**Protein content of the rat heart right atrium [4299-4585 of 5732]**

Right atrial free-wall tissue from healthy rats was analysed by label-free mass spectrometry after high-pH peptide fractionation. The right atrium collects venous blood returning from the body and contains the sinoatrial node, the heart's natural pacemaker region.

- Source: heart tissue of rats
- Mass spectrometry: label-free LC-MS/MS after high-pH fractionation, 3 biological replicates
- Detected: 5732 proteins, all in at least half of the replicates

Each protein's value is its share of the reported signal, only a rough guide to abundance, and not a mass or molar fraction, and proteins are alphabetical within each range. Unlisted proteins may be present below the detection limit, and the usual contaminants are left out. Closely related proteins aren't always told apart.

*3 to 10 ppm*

| Gene | Protein id | Name |
| --- | --- | --- |
| "SEPT7" | ENSRNOP00000061494 | septin 6 |
| Aaas | ENSRNOP00000018808 | achalasia, adrenocortical insufficiency, alacrimia |
| Abca2 | ENSRNOP00000020339 | ATP-binding cassette, subfamily A (ABC1), member 2 |
| Abca9 | ENSRNOP00000005775 | ATP-binding cassette, subfamily A (ABC1), member 9 |
| Ablim2 | Q6KC51 | Actin-binding LIM protein 2 |
| Acy3 | Q5M876 | N-acyl-aromatic-L-amino acid amidohydrolase (carboxylate-forming) |
| Ado | ENSRNOP00000000791 | 2-aminoethanethiol (cysteamine) dioxygenase |
| Agtpbp1 | ENSRNOP00000025382 | ATP/GTP binding protein 1 |
| Ahsa2 | ENSRNOP00000053698 | AHA1, activator of heat shock protein ATPase 2 |
| Alg11 | ENSRNOP00000017163 | ALG11, alpha-1,2-mannosyltransferase |
| Amfr | ENSRNOP00000026339 | autocrine motility factor receptor, E3 ubiquitin protein ligase |
| Anapc4 | ENSRNOP00000006093 | anaphase promoting complex subunit 4 |
| Anapc5 | ENSRNOP00000001794 | anaphase-promoting complex subunit 5 |
| Ang2 | ENSRNOP00000060200 | angiogenin, ribonuclease, RNase A family, 5 |
| Ankle2 | ENSRNOP00000053507 | ankyrin repeat and LEM domain containing 2 |
| Ap1s1 | ENSRNOP00000001918 | adaptor-related protein complex 1, sigma 1 subunit |
| Apbb2 | ENSRNOP00000040294 | amyloid beta (A4) precursor protein-binding, family B, member 2 |
| Arfgap3 | Q4KLN7 | ADP-ribosylation factor GTPase-activating protein 3 |
| Arfrp1 | ENSRNOP00000019038 | ADP-ribosylation factor related protein 1 |
| Arhgap24 | ENSRNOP00000002857 | Rho GTPase activating protein 24 |
| Armc6 | ENSRNOP00000027550 | armadillo repeat containing 6 |
| Bak1 | ENSRNOP00000000576 | BCL2-antagonist/killer 1 |
| Bloc1s3 | ENSRNOP00000023457 | biogenesis of lysosomal organelles complex-1, subunit 3 |
| Brd4 | ENSRNOP00000008963 | bromodomain containing 4 |
| Bsdc1 | ENSRNOP00000011054 | BSD domain containing 1 |
| C4bpb | ENSRNOP00000005505 | complement component 4 binding protein, beta |
| Camlg | ENSRNOP00000033945 | calcium modulating ligand |
| Capn5 | ENSRNOP00000019370 | calpain 5 |
| Capn7 | ENSRNOP00000026323 | calpain 7 |
| Casp7 | ENSRNOP00000022693 | caspase 7 |
| Ccdc12 | ENSRNOP00000028426 | coiled-coil domain containing 12 |
| Ccz1b | ENSRNOP00000001365 | CCZ1 vacuolar protein trafficking and biogenesis associated |
| Cdk9 | ENSRNOP00000037778 | cyclin-dependent kinase 9 |
| Cdkn2aip | Q5U2X0 | CDKN2A-interacting protein |
| Cep170 | ENSRNOP00000005532 | Uncharacterized protein |
| Chmp2b | ENSRNOP00000000904 | charged multivesicular body protein 2B |
| Chuk | ENSRNOP00000034134 | conserved helix-loop-helix ubiquitous kinase |
| Cmtr1 | Q5U2Z5 | Cap-specific mRNA (nucleoside-2'-O-)-methyltransferase 1 |
| Cnot3 | ENSRNOP00000018017 | CCR4-NOT transcription complex, subunit 3 |
| Cnot9 | ENSRNOP00000021548 | Rcd1 required for cell differentiation1 homolog (S. pombe) |
| Cog8 | ENSRNOP00000063394 | component of oligomeric golgi complex 8 |
| Coq4 | ENSRNOP00000038869 | coenzyme Q4 |
| Cox19 | ENSRNOP00000064079 | cytochrome c oxidase assembly homolog 19 (S. cerevisiae) |
| Cpne8 | ENSRNOP00000037093 | copine VIII |
| Crlf3 | ENSRNOP00000067667 | cytokine receptor-like factor 3 |
| Crmp1 | Q62950 | Dihydropyrimidinase-related protein 1 |
| Crtc1 | ENSRNOP00000030925 | CREB regulated transcription coactivator 1 |
| Csnk1e | ENSRNOP00000018126 | casein kinase 1, epsilon |
| Cstf1 | Q5BJQ6 | Cleavage stimulation factor subunit 1 |
| Ctbs | Q01460 | Di-N-acetylchitobiase |
| Ctdp1 | ENSRNOP00000060333 | CTD (carboxy-terminal domain, RNA polymerase II, polypeptide A) phosphatase, subunit 1 |
| Ctla2a | ENSRNOP00000058141 | cytotoxic T lymphocyte-associated protein 2 alpha |
| Ctnnbl1 | ENSRNOP00000060192 | catenin, beta like 1 |
| Dbh | ENSRNOP00000057915 | dopamine beta-hydroxylase (dopamine beta-monooxygenase) |
| Dcaf6 | ENSRNOP00000004199 | DDB1 and CUL4 associated factor 6 |
| Ddhd2 | ENSRNOP00000059071 | DDHD domain containing 2 |
| Dennd5b | ENSRNOP00000064573 | DENN/MADD domain containing 5B |
| Dnajc2 | ENSRNOP00000016909 | DnaJ (Hsp40) homolog, subfamily C, member 2 |
| Dohh | ENSRNOP00000005640 | deoxyhypusine hydroxylase/monooxygenase |
| Dpf2 | ENSRNOP00000028363 | D4, zinc and double PHD fingers family 2 |
| Dpm1 | ENSRNOP00000016150 | dolichyl-phosphate mannosyltransferase polypeptide 1, catalytic subunit |
| Dpp8 | ENSRNOP00000025873 | dipeptidylpeptidase 8 |
| Drap1 | A0JPP1 | Dr1-associated corepressor |
| Dtx3l | ENSRNOP00000034974 | deltex 3 like, E3 ubiquitin ligase |
| Dtymk | ENSRNOP00000025644 | deoxythymidylate kinase (thymidylate kinase) |
| Dym | B4F766 | Dymeclin |
| Ears2 | ENSRNOP00000066961 | glutamyl-tRNA synthetase 2, mitochondrial |
| Echdc3 | ENSRNOP00000067768 | enoyl CoA hydratase domain containing 3 |
| Efemp2 | ENSRNOP00000040335 | EGF-containing fibulin-like extracellular matrix protein 2 |
| Elmod2 | ENSRNOP00000037996 | ELMO/CED-12 domain containing 2 |
| Emc7 | ENSRNOP00000008364 | similar to hypothetical protein |
| Emilin2 | ENSRNOP00000053111 | elastin microfibril interfacer 2 |
| Eml3 | ENSRNOP00000026938 | echinoderm microtubule associated protein like 3 |
| ENSRNOG00000004787 | ENSRNOP00000006385 | Uncharacterized protein |
| ENSRNOG00000026887 | ENSRNOP00000049662 | Uncharacterized protein |
| ENSRNOG00000030177 | ENSRNOP00000049032 | Uncharacterized protein |
| ENSRNOG00000042319 | ENSRNOP00000060471 | Uncharacterized protein |
| ENSRNOG00000046449 | ENSRNOP00000066713 | pro-neuropeptide Y-like |
| ENSRNOG00000047207 | ENSRNOP00000066711 | Uncharacterized protein |
| ENSRNOG00000047237 | ENSRNOP00000066034 | Uncharacterized protein |
| ENSRNOG00000048017 | ENSRNOP00000038743 | Uncharacterized protein |
| ENSRNOG00000048308 | ENSRNOP00000064336 | down-regulator of transcription 1 |
| ENSRNOG00000048696 | ENSRNOP00000047344 | Uncharacterized protein |
| Eny2 | ENSRNOP00000006402 | enhancer of yellow 2 homolog (Drosophila) |
| Eogt | ENSRNOP00000034561 | EGF domain-specific O-linked N-acetylglucosamine (GlcNAc) transferase |
| Evl | ENSRNOP00000019584 | Enah/Vasp-like |
| Exoc6 | ENSRNOP00000051630 | exocyst complex component 6 |
| Exoc6b | ENSRNOP00000037980 | exocyst complex component 6B |
| Exosc10 | D4A1X2 | Exosome complex component 10 |
| F8a1 | ENSRNOP00000067799 | coagulation factor VIII-associated 1 |
| Fam134c | ENSRNOP00000027217 | family with sequence similarity 134, member C |
| Fam160b2 | ENSRNOP00000016209 | family with sequence similarity 160, member B2 |
| Fam91a1 | ENSRNOP00000011797 | family with sequence similarity 91, member A1 |
| Fbll1 | ENSRNOP00000020554 | fibrillarin-like 1 |
| Fbxl20 | ENSRNOP00000060552 | F-box and leucine-rich repeat protein 20 |
| Fhl3 | ENSRNOP00000010007 | four and a half LIM domains 3 |
| Fuca1 | ENSRNOP00000012455 | fucosidase, alpha-L- 1, tissue |
| Ganc | ENSRNOP00000011369 | glucosidase, alpha |
| Gca | ENSRNOP00000009697 | grancalcin |
| Gcc1 | ENSRNOP00000010246 | GRIP and coiled-coil domain containing 1 |
| Gfer | Q63042 | FAD-linked sulfhydryl oxidase ALR |
| Gimap1 | ENSRNOP00000055930 | GTPase, IMAP family member 1 |
| Gopc | ENSRNOP00000054286 | golgi associated PDZ and coiled-coil motif containing |
| Gosr1 | ENSRNOP00000068434 | golgi SNAP receptor complex member 1 |
| Gpx8 | ENSRNOP00000013979 | glutathione peroxidase 8 |
| Grk2 | ENSRNOP00000025847 | adrenergic, beta, receptor kinase 1 |
| Grwd1 | ENSRNOP00000053027 | glutamate-rich WD repeat containing 1 |
| Gtf2a2 | ENSRNOP00000014706 | general transcription factor IIA, 2 |
| Gtpbp6 | ENSRNOP00000059157 | GTP binding protein 6 (putative) |
| Hdac1 | Q4QQW4 | Histone deacetylase 1 |
| Hebp2 | ENSRNOP00000015225 | heme binding protein 2 |
| Hexim1 | Q5M9G1 | Protein HEXIM1 |
| Hmox1 | ENSRNOP00000019192 | heme oxygenase (decycling) 1 |
| Homer3 | ENSRNOP00000027428 | homer homolog 3 (Drosophila) |
| Ifit2 | ENSRNOP00000051639 | interferon-induced protein with tetratricopeptide repeats 2 |
| Igsf3 | ENSRNOP00000018894 | immunoglobulin superfamily, member 3 |
| Ikbkb | ENSRNOP00000025851 | inhibitor of kappa light polypeptide gene enhancer in B-cells, kinase beta |
| Il6st | ENSRNOP00000018877 | interleukin 6 signal transducer |
| Ints4 | ENSRNOP00000016770 | integrator complex subunit 4 |
| Irgm | Q6AYC2 | Immunity-related GTPase family M protein |
| Itga3 | ENSRNOP00000034608 | integrin, alpha 3 |
| Kdm8 | ENSRNOP00000020388 | lysine (K)-specific demethylase 8 |
| Larp7 | ENSRNOP00000065357 | La ribonucleoprotein domain family, member 7 |
| Lclat1 | ENSRNOP00000050960 | lysocardiolipin acyltransferase 1 |
| LOC501437 | ENSRNOP00000036593 | CD99 molecule-like 2 |
| Lpar1 | P61794 | Lysophosphatidic acid receptor 1 |
| Lpgat1 | ENSRNOP00000062474 | lysophosphatidylglycerol acyltransferase 1 |
| Lsm1 | ENSRNOP00000020721 | LSM1, U6 small nuclear RNA associated |
| Ltbp1 | ENSRNOP00000040099 | latent transforming growth factor beta binding protein 1 |
| Mapk8ip3 | ENSRNOP00000039682 | mitogen-activated protein kinase 8 interacting protein 3 |
| Mark3 | ENSRNOP00000014395 | MAP/microtubule affinity-regulating kinase 3 |
| Mbnl2 | F2Z3T4 | Muscleblind-like protein 2 |
| Mef2d | ENSRNOP00000041061 | myocyte enhancer factor 2D |
| Mfap1a | ENSRNOP00000021562 | microfibrillar-associated protein 1A |
| Miga2 | ENSRNOP00000062428 | family with sequence similarity 73, member B |
| Mkrn2 | ENSRNOP00000013145 | makorin, ring finger protein, 2 |
| Mlst8 | ENSRNOP00000014269 | MTOR associated protein, LST8 homolog (S. cerevisiae) |
| Mmgt1 | ENSRNOP00000001179 | membrane magnesium transporter 1 |
| Mpdz | ENSRNOP00000051321 | multiple PDZ domain protein |
| Mrvi1 | ENSRNOP00000024060 | murine retrovirus integration site 1 homolog |
| Mst1 | ENSRNOP00000026711 | Macrophage stimulating 1 (hepatocyte growth factor-like) |
| Mthfs | ENSRNOP00000017879 | 5,10-methenyltetrahydrofolate synthetase (5-formyltetrahydrofolate cyclo-ligase) |
| Mtmr9 | ENSRNOP00000015452 | myotubularin related protein 9 |
| Mtpap | ENSRNOP00000022462 | mitochondrial poly(A) polymerase |
| Mtrf1l | ENSRNOP00000025398 | mitochondrial translational release factor 1-like |
| Mtss1 | ENSRNOP00000011984 | metastasis suppressor 1 |
| Mvk | ENSRNOP00000064795 | mevalonate kinase |
| Mx2 | ENSRNOP00000002695 | myxovirus (influenza virus) resistance 2 |
| Naalad2 | ENSRNOP00000007855 | N-acetylated alpha-linked acidic dipeptidase 2 |
| Ncs1 | ENSRNOP00000011648 | neuronal calcium sensor 1 |
| Nectin2 | ENSRNOP00000025388 | poliovirus receptor-related 2 |
| Neo1 | ENSRNOP00000060347 | neogenin 1 |
| Nes | ENSRNOP00000025314 | nestin |
| Nhlrc3 | ENSRNOP00000014562 | NHL repeat containing 3 |
| Nhp2 | ENSRNOP00000005688 | H/ACA ribonucleoprotein complex subunit 2-like |
| Nmnat3 | ENSRNOP00000018411 | nicotinamide nucleotide adenylyltransferase 3 |
| Nolc1 | ENSRNOP00000025788 | nucleolar and coiled-body phosphoprotein 1 |
| Numb | ENSRNOP00000048410 | numb gene homolog (Drosophila) |
| Nup88 | ENSRNOP00000009015 | nucleoporin 88 |
| Nxn | ENSRNOP00000047264 | nucleoredoxin |
| Ogfod3 | Q5M843 | 2-oxoglutarate and iron-dependent oxygenase domain-containing protein 3 |
| Olr1 | ENSRNOP00000011196 | oxidized low density lipoprotein (lectin-like) receptor 1 |
| P4ha2 | ENSRNOP00000048172 | prolyl 4-hydroxylase, alpha polypeptide II |
| Pak4 | ENSRNOP00000026966 | p21 protein (Cdc42/Rac)-activated kinase 4 |
| Papss1 | ENSRNOP00000015077 | 3-phosphoadenosine 5-phosphosulfate synthase 1 |
| Papss2 | ENSRNOP00000014979 | 3-phosphoadenosine 5-phosphosulfate synthase 2 |
| Patj | F1MAD2 | InaD-like protein |
| Pde4b | ENSRNOP00000007738 | phosphodiesterase 4B, cAMP specific |
| Pex6 | P54777 | Peroxisomal ATPase PEX6 |
| Pggt1b | P53610 | Geranylgeranyl transferase type-1 subunit beta |
| Phactr2 | ENSRNOP00000045608 | phosphatase and actin regulator 2 |
| Phf24 | ENSRNOP00000043211 | similar to mKIAA1045 protein |
| Pin4 | ENSRNOP00000067375 | protein (peptidylprolyl cis/trans isomerase) NIMA-interacting, 4 (parvulin) |
| Plekhf2 | ENSRNOP00000032124 | pleckstrin homology domain containing, family F (with FYVE domain) member 2 |
| Pltp | ENSRNOP00000022594 | phospholipid transfer protein |
| Pmm1 | ENSRNOP00000007164 | phosphomannomutase 1 |
| Poglut1 | ENSRNOP00000042736 | protein O-glucosyltransferase 1 |
| Polr1c | ENSRNOP00000025787 | polymerase (RNA) I polypeptide C |
| Polr2j | ENSRNOP00000001941 | polymerase (RNA) II (DNA directed) polypeptide J |
| Pon3 | ENSRNOP00000012050 | paraoxonase 3 |
| Ppp1r14b | ENSRNOP00000040750 | protein phosphatase 1, regulatory (inhibitor) subunit 14B |
| Prkd1 | Q9WTQ1 | Serine/threonine-protein kinase D1 |
| Prmt3 | ENSRNOP00000020853 | protein arginine methyltransferase 3 |
| Psd3 | ENSRNOP00000060259 | pleckstrin and Sec7 domain containing 3 |
| Psmg3 | ENSRNOP00000001716 | proteasome (prosome, macropain) assembly chaperone 3 |
| Ptbp3 | ENSRNOP00000022107 | polypyrimidine tract binding protein 3 |
| Ptcd2 | ENSRNOP00000033932 | pentatricopeptide repeat domain 2 |
| Ptk7 | ENSRNOP00000058151 | protein tyrosine kinase 7 |
| Ptrhd1 | ENSRNOP00000005402 | peptidyl-tRNA hydrolase domain containing 1 |
| Pum1 | ENSRNOP00000015831 | pumilio RNA-binding family member 1 |
| Rab27a | ENSRNOP00000010012 | RAB27A, member RAS oncogene family |
| Rab33b | ENSRNOP00000017396 | RAB33B, member RAS oncogene family |
| Rab3il1 | ENSRNOP00000027611 | RAB3A interacting protein (rabin3)-like 1 |
| Rabac1 | O35394 | Prenylated Rab acceptor protein 1 |
| Ranbp9 | ENSRNOP00000024174 | RAN binding protein 9 |
| Rarres2 | ENSRNOP00000038525 | retinoic acid receptor responder (tazarotene induced) 2 |
| Rbbp5 | ENSRNOP00000031945 | retinoblastoma binding protein 5 |
| Rbck1 | ENSRNOP00000047637 | RanBP-type and C3HC4-type zinc finger containing 1 |
| Rbm10 | P70501 | RNA-binding protein 10 |
| Rbm4 | ENSRNOP00000026612 | RNA binding motif protein 4 |
| Rchy1 | ENSRNOP00000003470 | ring finger and CHY zinc finger domain containing 1, E3 ubiquitin protein ligase |
| Reck | ENSRNOP00000057015 | reversion-inducing-cysteine-rich protein with kazal motifs |
| Rfesd | ENSRNOP00000017098 | Rieske (Fe-S) domain containing |
| RGD1305938 | ENSRNOP00000020829 | similar to expressed sequence AW549877 |
| RGD1309362 | ENSRNOP00000066606 | interferon-inducible GTPase 1-like |
| RGD1309808 | ENSRNOP00000064900 | similar to apolipoprotein L2 |
| RGD1310127 | ENSRNOP00000027290 | similar to cDNA sequence BC017158 |
| RGD1311805 | ENSRNOP00000017045 | similar to RIKEN cDNA 2400010D15 |
| RGD1561590 | ENSRNOP00000028179 | similar to SAP18 |
| Rgn | Q03336 | Regucalcin |
| Rmdn2 | Q498D5 | Regulator of microtubule dynamics protein 2 |
| Rmnd1 | ENSRNOP00000057484 | required for meiotic nuclear division 1 homolog (S. cerevisiae) |
| Rnf2 | Q4KLY4 | E3 ubiquitin-protein ligase RING2 |
| Rnf20 | ENSRNOP00000056614 | ring finger protein 20, E3 ubiquitin protein ligase |
| Rrm2b | ENSRNOP00000038047 | ribonucleotide reductase M2 B (TP53 inducible) |
| Rsrc2 | Q5PQR4 | Arginine/serine-rich coiled-coil protein 2 |
| Rwdd4 | Q569B7 | RWD domain-containing protein 4 |
| Scgb1a1 | P17559 | Uteroglobin |
| Sdhaf1 | B0K036 | Succinate dehydrogenase assembly factor 1, mitochondrial |
| Sec11c | ENSRNOP00000022958 | SEC11 homolog C (S. cerevisiae) |
| Sec31b | ENSRNOP00000038038 | SEC31 homolog B (S. cerevisiae) |
| Sephs2 | ENSRNOP00000066126 | selenophosphate synthetase 2 |
| Serinc1 | Q7TNK0 | Serine incorporator 1 |
| Sfrp1 | ENSRNOP00000024128 | secreted frizzled-related protein 1 |
| Sirpa | P97710 | Tyrosine-protein phosphatase non-receptor type substrate 1 |
| Slc25a25 | ENSRNOP00000020206 | solute carrier family 25 (mitochondrial carrier, phosphate carrier), member 25 |
| Slc25a34 | ENSRNOP00000022820 | solute carrier family 25, member 34 |
| Slc25a36 | ENSRNOP00000033519 | solute carrier family 25 (pyrimidine nucleotide carrier ), member 36-like 1 |
| Slc4a3 | ENSRNOP00000027337 | solute carrier family 4 (anion exchanger), member 3 |
| Smarcb1 | ENSRNOP00000034916 | SWI/SNF related, matrix associated, actin dependent regulator of chromatin, subfamily b, member 1 |
| Smndc1 | Q4QQU6 | Survival of motor neuron-related-splicing factor 30 |
| Smpd1 | ENSRNOP00000024224 | sphingomyelin phosphodiesterase 1, acid lysosomal |
| Smpdl3b | ENSRNOP00000062762 | sphingomyelin phosphodiesterase, acid-like 3B |
| Snx15 | ENSRNOP00000028511 | sorting nexin 15 |
| Spag7 | ENSRNOP00000005653 | sperm associated antigen 7 |
| Spast | ENSRNOP00000033763 | spastin |
| Spcs1 | ENSRNOP00000024447 | signal peptidase complex subunit 1 homolog (S. cerevisiae) |
| Srpk2 | ENSRNOP00000059855 | SRSF protein kinase 2 |
| Stard7 | ENSRNOP00000059922 | StAR-related lipid transfer (START) domain containing 7 |
| Stk38 | ENSRNOP00000055967 | serine/threonine kinase 38 |
| Stn1 | ENSRNOP00000027614 | oligonucleotide/oligosaccharide-binding fold containing 1 |
| Syp | ENSRNOP00000013724 | synaptophysin |
| Taf9b | ENSRNOP00000068201 | TAF9B RNA polymerase II, TATA box binding protein (TBP)-associated factor |
| Taz | ENSRNOP00000053130 | tafazzin |
| Tbl1xr1 | ENSRNOP00000015573 | transducin (beta)-like 1 X-linked receptor 1 |
| Tead1 | ENSRNOP00000021020 | TEA domain family member 1 |
| Tfcp2 | ENSRNOP00000037251 | transcription factor CP2 |
| Tgfbr2 | ENSRNOP00000035501 | transforming growth factor, beta receptor 2 |
| Thbd | ENSRNOP00000006200 | thrombomodulin |
| Thoc2 | ENSRNOP00000009755 | THO complex 2 |
| Thoc3 | ENSRNOP00000000116 | THO complex 3 |
| Timm17a | ENSRNOP00000009398 | translocase of inner mitochondrial membrane 17 homolog A (yeast) |
| Tmcc1 | ENSRNOP00000039858 | transmembrane and coiled-coil domain family 1 |
| Tmem126b | B2RZD2 | Complex I assembly factor TMEM126B, mitochondrial |
| Tmem159 | ENSRNOP00000065085 | transmembrane protein 159 |
| Tmem205 | ENSRNOP00000015684 | transmembrane protein 205 |
| Tmem38b | Q68FV1 | Trimeric intracellular cation channel type B |
| Tmem63b | ENSRNOP00000026728 | transmembrane protein 63B |
| Tnpo2 | ENSRNOP00000005571 | transportin 2 |
| Tomm6 | ENSRNOP00000065096 | translocase of outer mitochondrial membrane 6 homolog (yeast) |
| Tprkb | ENSRNOP00000066993 | Tp53rk binding protein |
| Traf2 | ENSRNOP00000008253 | Tnf receptor-associated factor 2 |
| Trak2 | Q8R2H7 | Trafficking kinesin-binding protein 2 |
| Tsr2 | ENSRNOP00000003540 | TSR2, 20S rRNA accumulation, homolog (S. cerevisiae) |
| Tubgcp3 | ENSRNOP00000060338 | tubulin, gamma complex associated protein 3 |
| Ubac2 | ENSRNOP00000016986 | UBA domain containing 2 |
| Ube2b | ENSRNOP00000016742 | ubiquitin-conjugating enzyme E2B |
| Ube2f | Q5U203 | NEDD8-conjugating enzyme UBE2F |
| Ulk1 | ENSRNOP00000053633 | unc-51 like autophagy activating kinase 1 |
| Unc13d | ENSRNOP00000010466 | unc-13 homolog D (C. elegans) |
| Usp11 | ENSRNOP00000042897 | ubiquitin specific peptidase 11 |
| Usp8 | ENSRNOP00000015124 | ubiquitin specific peptidase 8 |
| Vamp1 | Q63666 | Vesicle-associated membrane protein 1 |
| Vasn | ENSRNOP00000005490 | vasorin |
| Vezt | ENSRNOP00000038458 | vezatin, adherens junctions transmembrane protein |
| Vipas39 | Q5PQN6 | Spermatogenesis-defective protein 39 homolog |
| Vmp1 | Q91ZQ0 | Vacuole membrane protein 1 |
| Vnn3 | ENSRNOP00000021897 | vanin 3 |
| Vps37a | ENSRNOP00000016321 | vacuolar protein sorting 37 homolog A (S. cerevisiae) |
| Vps37b | ENSRNOP00000001445 | vacuolar protein sorting 37 homolog B (S. cerevisiae) |
| Wbscr27 | ENSRNOP00000065369 | similar to Williams-Beuren syndrome critical region protein 27 |
| Wdfy1 | ENSRNOP00000062993 | WD repeat and FYVE domain containing 1 |
| Xpo5 | ENSRNOP00000025921 | exportin 5 |
| Zc3h4 | ENSRNOP00000058822 | zinc finger CCCH-type containing 4 |
| Zc3hc1 | ENSRNOP00000013606 | zinc finger, C3HC-type containing 1 |
| Zfp512 | ENSRNOP00000006658 | zinc finger protein 512 |
| Zfp638 | ENSRNOP00000019617 | zinc finger protein 638 |